## TMEM165, GDT1 family protein, Gallus gallus

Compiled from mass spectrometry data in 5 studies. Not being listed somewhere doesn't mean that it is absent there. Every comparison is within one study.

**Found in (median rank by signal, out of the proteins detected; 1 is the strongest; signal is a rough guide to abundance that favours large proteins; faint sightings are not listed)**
- DT40 cells | #1800 of 6100 (1 study)
- midbrain | #2700 of 5800 (1 study)
- bursa of Fabricius (Gallus gallus with Reticuloendotheliosis virus) | #3300 of 5600 (1 study)
- chondrogenic micromass culture | #3700 of 5900 (1 study)

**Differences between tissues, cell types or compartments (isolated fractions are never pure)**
- Gallus gallus embryo cells | migrasomes (collagen) vs cell body | 4.6-fold higher (n=3)